## L-lactate dehydrogenase (GLYMA_05G058100), Glycine max [A0A0R0JRB0]

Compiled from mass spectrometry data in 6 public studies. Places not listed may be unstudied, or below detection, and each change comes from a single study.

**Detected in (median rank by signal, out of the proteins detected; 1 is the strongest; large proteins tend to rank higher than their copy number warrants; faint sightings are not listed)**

  seed | no. 280 of 3500 (1 study)
  tofu | no. 250 of 1300 (1 study)
  miso (microbial community with Glycine max) | no. 320 of 1200 (1 study)
  alternative protein food | no. 620 of 4300 (1 study)
  radicle | no. 560 of 3100 (1 study)
  root | no. 1100 of 5500 (1 study)
  tempeh (microbial community with Glycine max) | no. 670 of 1100 (1 study)
  leaf | no. 1800 of 7200 (1 study)

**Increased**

  flooding (2 days) vs non-flooded, in wild type — roots including hypocotyl of 4-day-old soybean seedlings, cultivar Enrei — 1.7-fold (n=3)
  flooding (2 days) vs non-flooded, in mutant line — roots including hypocotyl of 4-day-old soybean seedlings, flooding-tolerant mutant line — 1.7-fold (n=3)